**Homo sapiens TAF5L – TAF5-like RNA polymerase II p300/CBP-associated factor-associated factor 65 kDa subunit 5L [O75529]**

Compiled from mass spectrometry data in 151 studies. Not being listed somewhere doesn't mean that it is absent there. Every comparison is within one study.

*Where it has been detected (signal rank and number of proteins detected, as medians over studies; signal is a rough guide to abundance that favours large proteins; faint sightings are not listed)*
* germinal vesicle oocytes	#400 of 6000 (1 study)
* 2-cell embryo	#430 of 6100 (1 study)
* iPSC-derived midbrain progenitor cells	#580 of 6700 (1 study)
* blastocyst	#720 of 5800 (1 study)
* iPSC-derived dopaminergic neurons	#3000 of 8800 (1 study)
* PSN1 cells	#3200 of 8900 (1 study)
* D283 Med cells	#3400 of 9600 (1 study)
* HL-60 cells	#2300 of 3800 (1 study)
* Flp-In T-REx 293 cells	#3500 of 8300 (1 study)
* MM.1S cells	#3400 of 7600 (2 studies, 1300 to 5400)
* NT2-D1 cells	#2900 of 4800 (1 study)
* SUM159PT cells	#3200 of 6000 (2 studies, 2700 to 3800)
* KBM-7 cells	#3700 of 7500 (1 study)
* TIG-3 cells	#3500 of 6700 (1 study)
* liver sinusoidal endothelial cells	#3600 of 6800 (1 study)
* acute myeloid leukemia cells	#2900 of 4300 (1 study)
* K029A cells	#3600 of 6300 (1 study)
* KM12 cells	#3700 of 6700 (1 study)
* NCI-H660 cells	#4400 of 9500 (1 study)
* HEK293T cells	#4000 of 7600 (13 studies, middle half 3500 to 5200)
* MCF10A cells	#3500 of 5600 (1 study)
* LS180 cells	#5000 of 11000 (1 study)
* BT-474 cells	#3600 of 5600 (1 study)
* cancer cell lines	#4100 of 7300 (1 study)
* peripheral blood AML blasts	#3600 of 5500 (1 study)
* NALM-6 cells	#4400 of 8100 (1 study)
* THP-1 cells	#3500 of 5100 (2 studies, 2900 to 4100)
* HEK293T cells (Homo sapiens with Severe acute respiratory syndrome coronavirus 2)	#3600 of 5200 (1 study)
* MDA-MB-468 cells	#4500 of 8200 (2 studies, 3800 to 5200)
* T47D cells	#3700 of 5600 (1 study)
* SK-N-BE(2) cells	#4100 of 6800 (2 studies, 3800 to 4400)
* patient-derived tumoroids	#4100 of 6600 (1 study)
* embryoid bodies	#4300 of 7200 (1 study)
* RKO cells	#4200 of 7000 (3 studies, 3100 to 4900)
* SK-BR-3 cells	#3800 of 5600 (1 study)
* CD34+ hematopoietic stem/progenitor cells	#4300 of 7000 (1 study)
* CD4+ T cells	#4600 of 7700 (2 studies, 3900 to 5200)
* MIA PaCa-2 cells	#4500 of 7400 (2 studies, 3700 to 5200)
* HEK293 cells	#4600 of 7700 (15 studies, middle half 3700 to 5200)
* T-ALL cells	#4600 of 7500 (1 study)
* giant cell tumor of bone cells	#4500 of 7000 (1 study)
* 1321N1 cells	#5600 of 11000 (1 study)
* iPSC-derived cardiomyocytes	#5700 of 11000 (1 study)
* K562 cells	#4800 of 7900 (6 studies, 690 to 5700)
* U2OS cells	#4900 of 8300 (4 studies, 4100 to 6900)
* melanoma cells	#4700 of 7400 (1 study)
* MV4-11 cells	#5000 of 8400 (2 studies, 4200 to 5700)
* BT-549 cells	#4700 of 7500 (1 study)
* induced pluripotent stem cells	#4700 of 7300 (2 studies, 4400 to 4900)
* SK-MEL-28 cells	#5700 of 11000 (1 study)
* T-REx-293 cells	#5200 of 8900 (1 study)
* H441 cells	#4800 of 7600 (1 study)
* fibroblasts	#4800 of 7600 (1 study)
* trophectoderm-like cells	#5200 of 8600 (1 study)
* SW620 cells	#4900 of 7900 (1 study)
* Flp-In 293 cells	#4900 of 7700 (1 study)
* HCT116 cells	#5200 of 8700 (5 studies, 4500 to 5800)
* SNU-423 cells	#4500 of 6600 (1 study)
* OVCAR-8 cells	#4600 of 6600 (1 study)
* A2780 cells	#4800 of 7300 (1 study)
* Jurkat cells	#5000 of 7700 (3 studies, 3300 to 6000)
* OPM-2 cells	#5100 of 8100 (1 study)
* foreskin fibroblasts	#4800 of 7200 (1 study)
* osteosarcoma cells	#4800 of 7100 (1 study)
* HepG2 cells	#5200 of 8200 (1 study)
* SH-SY5Y cells	#5300 of 8700 (7 studies, 4200 to 6100)
* A549 cells (Homo sapiens with Influenza A virus)	#5400 of 8800 (2 studies, 5300 to 5500)
* bone marrow mesenchymal stem cells	#4800 of 7100 (1 study)
* iPSC-derived neuronal cells	#5000 of 7600 (1 study)
* MCF-7 cells	#5100 of 7700 (4 studies, 4400 to 5500)
* A549 cells	#5400 of 8700 (2 studies, 4800 to 6000)
* SW1463 cells	#5400 of 8600 (1 study)
* QBI-293 cells	#4900 of 7000 (1 study)
* HaCaT cells	#5400 of 8400 (1 study)
* MDA-MB-231 cells	#5700 of 9400 (1 study)
* LP-1 cells	#5300 of 8100 (1 study)
* medulloblastoma	#5300 of 8200 (1 study)
* Merkel cell carcinoma xenograft tumor (Homo sapiens with Mus musculus)	#6100 of 11000 (1 study)
* lymphoma cell lines	#5700 of 9100 (1 study)
* SU.86.86 cells	#5300 of 7900 (1 study)
* medulloblastoma tumor	#5400 of 8300 (1 study)
* prostate cancer cells	#5900 of 9600 (1 study)
* HT-1080 cells	#5600 of 8500 (2 studies, 5300 to 5800)
* HAP1 cells	#5400 of 7800 (2 studies, 4800 to 5900)
* SW480 cells	#5600 of 8500 (3 studies, 4900 to 5900)
* LNCaP cells	#5700 of 8800 (1 study)
* A375 cells	#5500 of 8100 (3 studies)
* cultured cancer cells	#5600 of 8300 (1 study)
* HT-29 cells	#6000 of 9400 (2 studies, 5800 to 6200)
* ARPE-19 cells	#5700 of 8300 (1 study)
* HEK293 Flp-In cells	#5800 of 8400 (1 study)
* Huh7 cells	#6200 of 9800 (3 studies, 3600 to 6800)
* SNU-C5 cells (Homo sapiens with Escherichia coli)	#6000 of 9100 (1 study)
* PC-3 cells	#6100 of 9000 (1 study)
* MAST109 cells	#6100 of 8700 (1 study)
* KCNR cells	#6100 of 8700 (1 study)

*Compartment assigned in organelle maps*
* nucleus	NCI-H1975 cells, NCI-H2009 cells, NCI-H727 cells, Flp-In 293 cells, HEK293 cells, iNeurons
* high-density nucleosol, including ribosome	HCC827 cells, MCF7 cells, NCI-H322 cells, U251 cells

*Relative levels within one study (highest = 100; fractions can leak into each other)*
* HEK293T cells 100, HCT116 cells 64, U2OS cells 63, RPE1 cells 43
* fractions of neural stem cells: nucleus 100, whole 42, cytosol 34

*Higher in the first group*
* day 4 vs day 0 of neuronal differentiation — H9 human embryonic stem cells differentiating into induced neurons by NGN2 induction — 1.5× (n=2)
* day 6 vs day 0 of neuronal differentiation — H9 human embryonic stem cells differentiating into induced neurons by NGN2 induction — 1.6× (n=2)
* day 8 vs day 0 of neuronal differentiation — H9 human embryonic stem cells differentiating into induced neurons by NGN2 induction — 1.7× (n=2)
* day 10 vs day 0 of neuronal differentiation — H9 human embryonic stem cells differentiating into induced neurons by NGN2 induction — 1.8× (n=2); this study has 2 more such comparisons
* day 3 of neuronal differentiation vs undifferentiated iPSCs — human KOLF2.1J iPSCs differentiated into neurons in culture — 2.1× (n=5)
* day 7 of neuronal differentiation vs undifferentiated iPSCs — human KOLF2.1J iPSCs differentiated into neurons in culture — 1.7× (n=5)
* day 14 of neuronal differentiation vs undifferentiated iPSCs — human KOLF2.1J iPSCs differentiated into neurons in culture — 1.7× (n=5)
* day 7 of differentiation vs day 0 iPSCs — human Ff-I01 iPSCs differentiated into hepatocyte-like cells in 2D culture — 1.5× (n=3)
* day 9 of differentiation vs day 0 iPSCs — human Ff-I01 iPSCs differentiated into hepatocyte-like cells in 2D culture — 1.3× (n=3)
* 5 uM brequinar (24 h) vs DMSO — human PaTu-8988T pancreatic cancer cells — 1.4× (n=3)
* differentiated vs undifferentiated, wild type — human SH-SY5Y neuroblastoma cells — 1.7× (n=3)
* TBXT-inhibiting DARPin D4 vs control DARPin E3_5, both with IGFBP3 knockout — human UM-Chor1 chordoma cells expressing Cas9 — 2.3× (n=3)

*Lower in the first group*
* replicative senescent vs proliferative, both ATP-supplemented — NP-40-insoluble fraction of human IMR90 lung fibroblasts — 1.6× (n=4)
* induced hepatocytes vs iPSCs, both control — induced hepatocytes differentiated from human iPSCs in culture vs human induced pluripotent stem cells — 2.2× (n=5)
* 10 µM TBBPA vs DMSO (8 days) — in vitro differentiated human SGBS adipocytes — quantified only in DMSO 8 days (n=4)
* FT671 vs DMSO, undifferentiated — human SH-SY5Y neuroblastoma cells — 1.9× (n=3)
* differentiation for 10 days vs undifferentiated, wild type — human SH-SY5Y neuroblastoma cells — 1.5× (n=3)
* H2O2 (60 min) vs untreated — chromatin fraction of human U2OS cells — 1.6× (n=4)

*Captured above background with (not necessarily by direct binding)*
* BRD9-TurboID vs mCherry-TurboID control — streptavidin pull-downs of biotinylated proteins from human A549 cells expressing BRD9-TurboID vs streptavidin pull-downs of biotinylated proteins from human A549 cells expressing mCherry-TurboID — 5.8× (n=3)
* BirA*-GR pull-down vs BirA* alone, both with dexamethasone — BioID streptavidin pull-downs of BirA*-GR from human Flp-In T-REx 293 cells vs streptavidin pull-downs of BirA* control from human Flp-In T-REx 293 cells — 4.6× (n=2)
* base-edited endogenous p53-BirA* fusion vs uncut T2A-BirA* cells (no guide RNA) — streptavidin pull-downs from human HCT116 cells — 4.6× (n=3)
* GlcNAz labeling vs no GlcNAz — GlcNAz click-chemistry pull-downs from human HEK293T cells — 5× (n=3)
* BirA*-CoREST1 pull-down vs BirA*-NLS — streptavidin pull-downs from human HEK293T cells transiently expressing BirA* fusion proteins — 3.1× (n=3)
* ZNF746 miniTurbo pull-down (DMSO) vs NLS-miniTurbo control — streptavidin pull-downs of biotinylated proteins from human HEK293T cells expressing miniTurbo fusions — quantified only in ZNF746 DMSO (n=3)
* MCP-BEL1-VP16x2 pull-down vs unfused MCP pull-down — anti-FLAG pull-downs from human HEK293T cells expressing dCas9 and a CXCR4-targeting gRNA — quantified only in BEL1-VP16x2 (n=4)
* MCP-VP16x2-BEL1 pull-down vs unfused MCP pull-down — anti-FLAG pull-downs from human HEK293T cells expressing dCas9 and a CXCR4-targeting gRNA — quantified only in VP16x2-BEL1 (n=4)
* IRF9-TurboID vs TurboID-GFP, both with IFN-α2 for 20 min — streptavidin pull-downs of biotinylated proteins from human MRC-5/hTERT lung fibroblasts expressing TurboID fusions — quantified only in IRF9 20 min (n=3)
* IRF9-TurboID vs TurboID-GFP, both with IFN-α2 for 120 min — streptavidin pull-downs of biotinylated proteins from human MRC-5/hTERT lung fibroblasts expressing TurboID fusions — quantified only in IRF9 120 min (n=3)
* TurboID-TRIM52 pull-down vs TurboID-EGFP pull-down, both untreated — streptavidin pull-downs of biotinylated proteins from human RKO cells expressing TurboID-TRIM52 vs streptavidin pull-downs of biotinylated proteins from human RKO cells expressing TurboID-EGFP — 4.2× (n=3)

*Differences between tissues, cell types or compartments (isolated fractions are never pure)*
* nucleus vs cytosol, resting cells — Homo sapiens CD4+ T cells — 7.5× higher (n=3)
* nuclear fraction vs cytoplasmic fraction — Homo sapiens HEK293F cells — 6.9× higher (n=4)
* nucleus vs whole cell input — human neural stem cells — 2.4× higher (n=4)
* nucleus vs cytosol — human neural stem cells — 2.9× higher (n=4)